Tmem254, Transmembrane protein 254 in Mus musculus

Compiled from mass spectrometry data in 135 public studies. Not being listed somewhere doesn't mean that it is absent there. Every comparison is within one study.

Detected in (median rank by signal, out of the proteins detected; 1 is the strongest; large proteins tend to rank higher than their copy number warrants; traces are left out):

  primary neurons; rank 1100 of 9200 (1 study)
  intestinal epithelial cells; rank 1300 of 7300 (1 study)
  CD4+ T cells; rank 1400 of 7400 (3 studies, 1100 to 4100)
  kidney tubules; rank 1500 of 6100 (2 studies, 1500 to 1600)
  gonadal white adipocytes; rank 1700 of 7600 (1 study)
  cardiac outflow tract; rank 1600 of 6200 (1 study)
  small intestine; rank 1700 of 6900 (1 study)
  superior mesenteric artery; rank 1100 of 2400 (1 study)
  cultured microglia; rank 1900 of 7000 (1 study)
  colon; rank 2000 of 7500 (5 studies, 1300 to 3300)
  intestinal organoids; rank 1600 of 4600 (1 study)
  liver; rank 1800 of 5700 (36 studies, middle half 1200 to 2700)
  pancreas; rank 2100 of 7400 (2 studies, 1400 to 2900)
  distal colon; rank 1900 of 6000 (1 study)
  astrocytes; rank 2100 of 6800 (2 studies, 1800 to 2400)
  hepatocytes; rank 1800 of 4900 (2 studies, 920 to 2600)
  thoracic aorta; rank 2200 of 7900 (1 study)
  pancreatic epithelial cells; rank 1900 of 5400 (1 study)
  kidney; rank 2100 of 5900 (12 studies, middle half 1700 to 3400)
  stomach; rank 2500 of 8000 (2 studies, 2200 to 2800)
  subcutaneous adipose tissue; rank 2700 of 8700 (1 study)
  proximal colon; rank 2200 of 5900 (1 study)
  hippocampus; rank 2600 of 6900 (4 studies, 2200 to 5200)
  jejunum; rank 2800 of 7600 (2 studies, 1700 to 3800)
  naive CD4+ T cells; rank 2200 of 4500 (1 study)
  visceral adipose tissue; rank 3000 of 8700 (1 study)
  intestine; rank 2900 of 7800 (2 studies, 1500 to 4200)
  cortical neurons; rank 2600 of 6200 (2 studies, 1400 to 3800)
  alveolar macrophages; rank 2200 of 4000 (1 study)
  CD8+ T cells; rank 3000 of 6700 (5 studies, 1400 to 3600)
  hippocampal neurons; rank 3100 of 7300 (2 studies, 1800 to 4400)
  ileum; rank 2900 of 6100 (1 study)
  brain endothelial cells; rank 3000 of 6400 (2 studies, 2800 to 3200)
  primary hepatocytes; rank 2600 of 4900 (2 studies, 1900 to 3300)
  retina; rank 3100 of 6100 (1 study)
  brown adipose tissue; rank 3300 of 7000 (2 studies, 2600 to 4100)
  BV-2 cells; rank 3600 of 8100 (1 study)
  thymus; rank 3600 of 7900 (2 studies, 2900 to 4200)
  lung; rank 3700 of 8400 (3 studies, 1900 to 4900)
  T cells; rank 3600 of 7400 (1 study)
  hypothalamus; rank 3500 of 7100 (3 studies, 3300 to 4200)
  brain; rank 3600 of 7100 (4 studies, 1500 to 4700)
  skeletal muscle; rank 3700 of 7500 (2 studies, 3500 to 4000)
  calvarial osteoblasts; rank 3000 of 4800 (1 study)
  spinal cord stem cell cultures; rank 3100 of 4900 (1 study)
  microglia; rank 3800 of 7000 (3 studies, 1700 to 5700)
  subcutaneous white adipose tissue; rank 3800 of 6900 (2 studies, 2600 to 4900)
  B cells; rank 3700 of 6000 (1 study)
  bone marrow-derived macrophages; rank 3800 of 6300 (2 studies, 3500 to 4000)
  spleen; rank 4300 of 8300 (5 studies, 2100 to 6000)
  γδT17 cells; rank 3800 of 6100 (1 study)
  testis; rank 4700 of 9600 (2 studies, 3800 to 5700)
  spleen B cells; rank 3800 of 5900 (2 studies, 3200 to 4300)
  hepatoma cells; rank 4700 of 8600 (1 study)
  embryonic stem cells; rank 4300 of 7200 (3 studies, 3400 to 5400)
  adipose tissue; rank 4200 of 6500 (1 study)
  embryonic fibroblasts; rank 4300 of 6700 (4 studies, 1300 to 5500)
  ovary; rank 4500 of 6900 (2 studies, 3700 to 5300)
  Th2 cells; rank 4600 of 7100 (1 study)
  posterior presomitic mesoderm; rank 4900 of 7400 (1 study)
  somites; rank 5000 of 7500 (1 study)
  anterior presomitic mesoderm; rank 5100 of 7500 (1 study)
  fibroblasts; rank 5400 of 7900 (1 study)

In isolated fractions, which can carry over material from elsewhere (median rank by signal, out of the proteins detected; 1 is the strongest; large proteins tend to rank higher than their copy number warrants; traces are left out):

  bone marrow, membranes; rank 1400 of 8500 (1 study)
  brain, extracellular vesicles; rank 1000 of 3700 (1 study)
  gonadal white adipocytes, culture medium; rank 2000 of 6900 (1 study)

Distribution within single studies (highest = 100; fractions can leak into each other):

  blastocyst 100, 4-cell embryo 25
  cultured microglia 100, microglia 40, BV-2 cells 23
  fractions of 4T1 cells: motile vesicles 100, 2800 g pellet 92, blebbisomes 54, large extracellular vesicles 32

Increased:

  Myc knockout vs control — splenic follicular B cells from mice, sorted and activated in culture with anti-IgM and IL-4 for 24 h — 2.1× (n=3)
  obese vs lean mice, SEC-isolated AdEVs — adipocyte-derived extracellular vesicles from epididymal white adipose tissue of male C57BL/6J mice, isolated by size-exclusion chromatography — quantified only in obese SEC (n=4)
  leukemia with heterozygous mutant IL7R vs control pro/pre-B cells — sorted CD45-intermediate B220-intermediate IgM-negative pro- and pre-B cell precursors from bone marrow of mice — quantified only in IL7R het leukemia (n=3)
  spared nerve injury vs sham, 10 days after surgery — L3-5 dorsal root ganglia of 12-week-old male mice — 2.1× (n=6)
  epiblast-like stem cells (72 h) vs 2iL ground state — mouse E14Tg2a embryonic stem cells — 2.5× (n=3)
  2iL to serum/LIF for 3 days vs 2iL — mouse E14Tg2a embryonic stem cells — 1.7× (n=3)
  2iL to serum/LIF for 7 days vs 2iL — mouse E14Tg2a embryonic stem cells — 1.8× (n=3)
  48 h vs 0 h — mouse embryonic stem cell-derived gastruloids — quantified only in 48 h (n=3)
  high-fat diet-induced obesity vs chow-fed control — inguinal white adipose tissue of adult male C57BL/6J mice — 2× (n=5)
  NPLC0393 vs no NPLC0393, both with CCl4 — liver of male C57BL/6 mice — 1.7× (n=3)
  lanifibranor (30 mg/kg, 21 days) vs vehicle — liver of female Lal-/- (lysosomal acid lipase-deficient) mice — 4.8× (n=4)
  4 weeks vs 1 week of age — spleen of C57BL/6J mice — 2× (n=10)

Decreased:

  activated vs naive — primary B cells from mouse lymph nodes — 1.6× (n=3)
  anti-CD40 + IL-4 (40 h) vs naive — B cells purified from lymph nodes of adult C57BL/6 mice — 1.5× (n=3)
  anti-IgM (40 h) vs naive — B cells purified from lymph nodes of adult C57BL/6 mice — 1.7× (n=3)
  anti-IgM + anti-CD40 (40 h) vs naive — B cells purified from lymph nodes of adult C57BL/6 mice — 2.3× (n=3)
  anti-IgM + anti-CD40 + IL-4 (40 h) vs naive — B cells purified from lymph nodes of adult C57BL/6 mice — 1.9× (n=3)
  anti-IgM + IL-4 (40 h) vs naive — B cells purified from lymph nodes of adult C57BL/6 mice — 1.6× (n=3)
  4 weeks vs 1 week of age — brain of C57BL/6J mice — 2.9× (n=9)
  CD3/CD28 stimulation for 48 h vs not stimulated, Foxk1 knockout — CD8+ T cells from wild-type mice — 2.1× (n=4)
  SCF (1 h) vs vehicle — ex vivo lumbar dorsal root ganglia of adult male C57BL/6 mice — 2× (n=5)
  CHIR99021 only (PD0325901 withdrawn) for 3 days vs 2iL — mouse E14Tg2a embryonic stem cells — quantified only in 2iL control (n=3)
  medium from Atg7 knockout adipocytes vs medium from wild type adipocytes, both on high-fat diet — medium conditioned for 24 h by gonadal white adipose tissue adipocytes from high-fat-diet-fed mice — 3.1× (n=4)
  Ifnar1 knockout vs wild type — hippocampus of male C57BL/6J mice — 3.2× (n=4)
  hepatocyte Tsc1 knockout vs wild type — livers of adult female mice after 24 h fasting — 1.7× (n=4)
  hepatocyte Tsc1 knockout with RagA GTP vs wild type — livers of adult female mice after 24 h fasting — 1.6× (n=4)
  advanced NASH (fibrotic) vs normal — liver of mice — 1.9× (n=8)
  liver-specific Lonp1 knockout vs wild type — liver of mice — 3.4× (n=3)
  high-fat diet vs normal chow diet — liver of mice — 1.6× (n=8)
  smooth muscle-specific LRP1 knockout vs wild type — superior mesenteric artery of 14-week-old mice — quantified only in wild type (n=4)

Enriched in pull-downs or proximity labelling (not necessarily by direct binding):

  PSD95 intrabody-TurboID vs control TurboID, AppNL-G-F mice, 6 months — biotinylated proteins captured from hippocampal CA1 pyramidal neurons of mice — 2.4× (n=4)

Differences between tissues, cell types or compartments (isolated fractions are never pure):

  MoVes vs small EVs — extracellular vesicles from mouse 4T1 breast cancer cells — quantified only in MoVes (n=3)
  MoVes vs large EVs — extracellular vesicles from mouse 4T1 breast cancer cells — 2.2× higher (n=3)
  brain capillary fraction vs whole brain lysate — Mus musculus — 1.7× higher (n=4)
  lung vs liver, ZT7 — Mus musculus nuclear extract — quantified only in Liver ZT7 (n=3)
  thymus vs spleen — Mus musculus — 2.6× lower (n=3)